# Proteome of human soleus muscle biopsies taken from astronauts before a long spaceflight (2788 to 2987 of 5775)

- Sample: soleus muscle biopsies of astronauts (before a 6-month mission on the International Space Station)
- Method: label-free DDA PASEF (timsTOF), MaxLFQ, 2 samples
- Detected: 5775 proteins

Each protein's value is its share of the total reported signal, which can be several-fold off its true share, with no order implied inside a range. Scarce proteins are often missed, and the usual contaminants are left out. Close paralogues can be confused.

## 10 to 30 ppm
- Actin-binding LIM protein 1 (ABLIM1) [O14639]
- Long-chain-fatty-acid--CoA ligase 4 (ACSL4) [O60488]
- Beta-adducin (ADD2) [P35612]
- Adhesion G protein-coupled receptor L2 (ADGRL2) [O95490]
- Alcohol dehydrogenase 1C (ADH1C) [P00326]
- Angiopoietin-related protein 4 (ANGPTL4) [Q9BY76]
- Angiopoietin-related protein 7 (ANGPTL7) [O43827]
- Ankyrin-1 (ANK1) [P16157]
- Acidic leucine-rich nuclear phosphoprotein 32 family member A (ANP32A) [P39687]
- Apolipoprotein C-I (APOC1) [P02654]
- Apolipoprotein L2 (APOL2) [Q9BQE5]
- ADP-ribosylation factor GTPase-activating protein 2 (ARFGAP2) [Q8N6H7]
- PRA1 family protein 3 (ARL6IP5) [O75915]
- Armadillo repeat-containing X-linked protein 2 (ARMCX2) [Q7L311]
- Methylglutaconyl-CoA hydratase, mitochondrial (AUH) [Q13825]
- BAG family molecular chaperone regulator 1 (BAG1) [Q99933]
- BRCA2 and CDKN1A-interacting protein (BCCIP) [Q9P287]
- Protein bicaudal D homolog 2 (BICD2) [Q8TD16]
- Capping protein, Arp2/3 and myosin-I linker protein 2 (CARMIL2) [Q6F5E8]
- Coiled-coil domain-containing protein 9B (CCDC9B) [Q6ZUT6]
- Glutathione-specific gamma-glutamylcyclotransferase 2 (CHAC2) [Q8WUX2]
- Choline dehydrogenase, mitochondrial (CHDH) [Q8NE62]
- Charged multivesicular body protein 2b (CHMP2B) [Q9UQN3]
- Creatine kinase U-type, mitochondrial (CKMT1A) [P12532]
- Chloride channel CLIC-like protein 1 (CLCC1) [Q96S66]
- Chloride intracellular channel protein 1 (CLIC1) [O00299]
- ATP-dependent Clp protease proteolytic subunit, mitochondrial (CLPP) [Q16740]
- ATP-dependent clpX-like chaperone, mitochondrial (CLPX) [O76031]
- Centriolin (CNTRL) [Q7Z7A1]
- Bifunctional coenzyme A synthase (COASY) [Q13057]
- Collagen alpha-2(IV) chain (COL4A2) [P08572]
- Cytochrome c oxidase assembly protein COX19 (COX19) [Q49B96]
- Copine-1 (CPNE1) [Q99829]
- Carnitine O-palmitoyltransferase 1, liver isoform (CPT1A) [P50416]
- Protein cereblon (CRBN) [Q96SW2]
- Crk-like protein (CRKL) [P46109]
- Cytoplasmic FMR1-interacting protein 1 (CYFIP1) [Q7L576]
- Ubiquitin carboxyl-terminal hydrolase CYLD (CYLD) [Q9NQC7]
- Cytochrome P450 20A1 (CYP20A1) [Q6UW02]
- Lanosterol 14-alpha demethylase (CYP51A1) [Q16850]
- Disabled homolog 2 (DAB2) [P98082]
- Aspartate--tRNA ligase, mitochondrial (DARS2) [Q6PI48]
- Putative ATP-dependent RNA helicase DHX57 (DHX57) [Q6P158]
- Disks large-associated protein 4 (DLGAP4) [Q9Y2H0]
- Disks large-associated protein 5 (DLGAP5) [Q15398]
- Dermokine (DMKN) [Q6E0U4]
- DmX-like protein 1 (DMXL1) [Q9Y485]
- Dynein axonemal assembly factor 5 (DNAAF5) [Q86Y56]
- DnaJ homolog subfamily A member 3, mitochondrial (DNAJA3) [Q96EY1]
- DnaJ homolog subfamily B member 12 (DNAJB12) [Q9NXW2]
- Dedicator of cytokinesis protein 4 (DOCK4) [Q8N1I0]
- Enhancer of mRNA-decapping protein 3 (EDC3) [Q96F86]
- Egl nine homolog 1 (EGLN1) [Q9GZT9]
- Eukaryotic translation initiation factor 3 subunit B (EIF3B) [P55884]
- ER membrane protein complex subunit 3 (EMC3) [Q9P0I2]
- Enolase-phosphatase E1 (ENOPH1) [Q9UHY7]
- Band 4.1-like protein 3 (EPB41L3) [Q9Y2J2]
- Bifunctional epoxide hydrolase 2 (EPHX2) [P34913]
- Epidermal growth factor receptor kinase substrate 8-like protein 2 (EPS8L2) [Q9H6S3]
- Exonuclease 3'-5' domain-containing protein 2 (EXD2) [Q9NVH0]
- Exocyst complex component 1 (EXOC1) [Q9NV70]
- Exocyst complex component 4 (EXOC4) [Q96A65]
- Exocyst complex component 7 (EXOC7) [Q9UPT5]
- Coagulation factor XIII A chain (F13A1) [P00488]
- Constitutive coactivator of PPAR-gamma-like protein 1 (FAM120A) [Q9NZB2]
- Ferry endosomal RAB5 effector complex subunit 3 (FERRY3) [Q9NQ89]
- FGGY carbohydrate kinase domain-containing protein (FGGY) [Q96C11]
- Ketosamine-3-kinase (FN3KRP) [Q9HA64]
- GA-binding protein alpha chain (GABPA) [Q06546]
- Large ribosomal subunit protein mL64 (GADD45GIP1) [Q8TAE8]
- Gem-associated protein 5 (GEMIN5) [Q8TEQ6]
- Glutamine--fructose-6-phosphate aminotransferase [isomerizing] 1 (GFPT1) [Q06210]
- ARF GTPase-activating protein GIT1 (GIT1) [Q9Y2X7]
- GMP reductase 1 (GMPR) [P36959]
- Golgin subfamily A member 7 (GOLGA7) [Q7Z5G4]
- Golgi-associated PDZ and coiled-coil motif-containing protein (GOPC) [Q9HD26]
- Glutathione synthetase (GSS) [P48637]
- Translation factor GUF1, mitochondrial (GUF1) [Q8N442]
- Hepatocyte growth factor (HGF) [P14210]
- Heme oxygenase 1 (HMOX1) [P09601]
- Heterogeneous nuclear ribonucleoprotein H2 (HNRNPH2) [P55795]
- Heterogeneous nuclear ribonucleoprotein H3 (HNRNPH3) [P31942]
- Protein Hook homolog 3 (HOOK3) [Q86VS8]
- Inactive hydroxysteroid dehydrogenase-like protein 1 (HSDL1) [Q3SXM5]
- Protein HTATIP2 (HTATIP2) [Q9BUP3]
- Serine protease HTRA2, mitochondrial (HTRA2) [O43464]
- Insulin-degrading enzyme (IDE) [P14735]
- Intraflagellar transport protein 57 homolog (IFT57) [Q9NWB7]
- Immunoglobulin kappa variable 6-21 (IGKV6-21/IGKV6D-21) [A0A0C4DH24]
- Inositol polyphosphate 1-phosphatase (INPP1) [P49441]
- Integrator complex subunit 7 (INTS7) [Q9NVH2]
- Iron-sulfur cluster assembly 2 homolog, mitochondrial (ISCA2) [Q86U28]
- Integrin alpha-1 (ITGA1) [P56199]
- Integral membrane protein 2C (ITM2C) [Q9NQX7]
- Intersectin-2 (ITSN2) [Q9NZM3]
- Influenza virus NS1A-binding protein (IVNS1ABP) [Q9Y6Y0]
- GTPase KRas (KRAS) [P01116]
- Leukocyte-associated immunoglobulin-like receptor 1 (LAIR1) [Q6GTX8]
- La-related protein 4B (LARP4B) [Q92615]
- Protein ERGIC-53 (LMAN1) [P49257]
- Mitogen-activated protein kinase 9 (MAPK9) [P45984]
- Methyl-CpG-binding domain protein 2 (MBD2) [Q9UBB5]
- Myelin basic protein (MBP) [P02686]
- DNA replication licensing factor MCM4 (MCM4) [P33991]
- Mediator of RNA polymerase II transcription subunit 29 (MED29) [Q9NX70]
- Mediator of RNA polymerase II transcription subunit 8 (MED8) [Q96G25]
- Matrix Gla protein (MGP) [P08493]
- Microsomal glutathione S-transferase 1 (MGST1) [P10620]
- Protein MIX23 (MIX23) [Q4VC31]
- Mortality factor 4-like protein 1 (MORF4L1) [Q9UBU8]
- Mortality factor 4-like protein 2 (MORF4L2) [Q15014]
- Macrophage mannose receptor 1 (MRC1) [P22897]
- Large ribosomal subunit protein bL19m (MRPL19) [P49406]
- Small ribosomal subunit protein mS40 (MRPS18B) [Q9Y676]
- RNA-binding protein Musashi homolog 2 (MSI2) [Q96DH6]
- Poly(A) RNA polymerase, mitochondrial (MTPAP) [Q9NVV4]
- E3 ubiquitin-protein ligase MYCBP2 (MYCBP2) [O75592]
- N-alpha-acetyltransferase 15, NatA auxiliary subunit (NAA15) [Q9BXJ9]
- N-alpha-acetyltransferase 25, NatB auxiliary subunit (NAA25) [Q14CX7]
- Nuclear prelamin A recognition factor (NARF) [Q9UHQ1]
- Nuclear factor 1 X-type (NFIX) [Q14938]
- Protein Niban 2 (NIBAN2) [Q96TA1]
- Nidogen-1 (NID1) [P14543]
- BOS complex subunit NOMO1 (NOMO1) [Q15155]
- Non-POU domain-containing octamer-binding protein (NONO) [Q15233]
- Histone-lysine N-methyltransferase NSD3 (NSD3) [Q9BZ95]
- NudC domain-containing protein 1 (NUDCD1) [Q96RS6]
- Oxidized purine nucleoside triphosphate hydrolase (NUDT1) [P36639]
- Dehydrodolichyl diphosphate synthase complex subunit NUS1 (NUS1) [Q96E22]
- Bifunctional 3'-phosphoadenosine 5'-phosphosulfate synthase 1 (PAPSS1) [O43252]
- Protein polybromo-1 (PBRM1) [Q86U86]
- PCI domain-containing protein 2 (PCID2) [Q5JVF3]
- Protein pelota homolog (PELO) [Q9BRX2]
- Pescadillo homolog (PES1) [O00541]
- ATP-dependent 6-phosphofructokinase, platelet type (PFKP) [Q01813]
- Inactive phospholipase C-like protein 1 (PLCL1) [Q15111]
- Procollagen-lysine,2-oxoglutarate 5-dioxygenase 2 (PLOD2) [O00469]
- Phosphomannomutase 1 (PMM1) [Q92871]
- Peptidyl-prolyl cis-trans isomerase-like 1 (PPIL1) [Q9Y3C6]
- Serine/threonine-protein phosphatase 4 catalytic subunit (PPP4C) [P60510]
- Protein arginine N-methyltransferase 1 (PRMT1) [Q99873]
- Ribose-phosphate pyrophosphokinase 2 (PRPS2) [P11908]
- 26S proteasome non-ATPase regulatory subunit 8 (PSMD8) [P48556]
- Serine/threonine-protein phosphatase 2A activator (PTPA) [Q15257]
- Ras GTPase-activating protein 3 (RASA3) [Q14644]
- Protein RER1 (RER1) [O15258]
- Regulator of microtubule dynamics protein 3 (RMDN3) [Q96TC7]
- Ribonuclease H2 subunit B (RNASEH2B) [Q5TBB1]
- E3 ubiquitin-protein ligase RNF170 (RNF170) [Q96K19]
- Large ribosomal subunit protein eL27 (RPL27) [P61353]
- Large ribosomal subunit protein eL28 (RPL28) [P46779]
- Small ribosomal subunit protein eS12 (RPS12) [P25398]
- Ribosomal RNA-processing protein 8 (RRP8) [O43159]
- Semaphorin-3G (SEMA3G) [Q9NS98]
- Small EDRK-rich factor 2 (SERF2) [P84101]
- Serine incorporator 3 (SERINC3) [Q13530]
- SH3 domain-binding glutamic acid-rich-like protein 3 (SH3BGRL3) [Q9H299]
- Shiftless antiviral inhibitor of ribosomal frameshifting protein (SHFL) [Q9NUL5]
- SLAIN motif-containing protein 2 (SLAIN2) [Q9P270]
- Mitochondrial ornithine transporter 1 (SLC25A15) [Q9Y619]
- Equilibrative nucleoside transporter 1 (SLC29A1) [Q99808]
- Acetyl-coenzyme A transporter 1 (SLC33A1) [O00400]
- Sodium/hydrogen exchanger 1 (SLC9A1) [P19634]
- SWI/SNF-related matrix-associated actin-dependent regulator of chromatin subfamily A member 5 (SMARCA5) [O60264]
- SWI/SNF-related matrix-associated actin-dependent regulator of chromatin subfamily A containing DEAD/H box 1 (SMARCAD1) [Q9H4L7]
- Signal peptidase complex subunit 2 (SPCS2) [Q15005]
- Translocon-associated protein subunit delta (SSR4) [P51571]
- Cohesin subunit SA-2 (STAG2) [Q8N3U4]
- StAR-related lipid transfer protein 9 (STARD9) [Q9P2P6]
- Syntaxin-4 (STX4) [Q12846]
- Syntaxin-binding protein 5 (STXBP5) [Q5T5C0]
- Activated RNA polymerase II transcriptional coactivator p15 (SUB1) [P53999]
- Transcription elongation factor SPT5 (SUPT5H) [O00267]
- Syncoilin (SYNC) [Q9H7C4]
- TATA-binding protein-associated factor 2N (TAF15) [Q92804]
- Transport and Golgi organization protein 6 homolog (TANGO6) [Q9C0B7]
- RISC-loading complex subunit TARBP2 (TARBP2) [Q15633]
- FAST kinase domain-containing protein 4 (TBRG4) [Q969Z0]
- Thrombospondin type-1 domain-containing protein 4 (THSD4) [Q6ZMP0]
- Mitochondrial import inner membrane translocase subunit Tim9 (TIMM9) [Q9Y5J7]
- Transketolase (TKT) [P29401]
- Thioredoxin-related transmembrane protein 4 (TMX4) [Q9H1E5]
- Tumor necrosis factor receptor superfamily member 10B (TNFRSF10B) [O14763]
- Tensin-3 (TNS3) [Q68CZ2]
- Mitochondrial import receptor subunit TOM70 (TOMM70) [O94826]
- Tumor protein D53 (TPD52L1) [Q16890]
- Transformer-2 protein homolog beta (TRA2B) [P62995]
- TRAF3-interacting protein 1 (TRAF3IP1) [Q8TDR0]
- Tripartite motif-containing protein 16 (TRIM16/TRIM16L) [O95361]
- E3 ubiquitin/ISG15 ligase TRIM25 (TRIM25) [Q14258]
- Zinc finger protein RFP (TRIM27) [P14373]
- E3 ubiquitin-protein ligase TRIM32 (TRIM32) [Q13049]
- Tetratricopeptide repeat protein 33 (TTC33) [Q6PID6]
- UDP-N-acetylhexosamine pyrophosphorylase (UAP1) [Q16222]
- Ubiquitin-like protein 4A (UBL4A) [P11441]
- RING finger protein unkempt homolog (UNK) [Q9C0B0]
- Vacuolar protein-sorting-associated protein 25 (VPS25) [Q9BRG1]
- Vacuolar protein sorting-associated protein 51 homolog (VPS51) [Q9UID3]
- WD repeat-containing protein 3 (WDR3) [Q9UNX4]
- Abscission/NoCut checkpoint regulator (ZFYVE19) [Q96K21]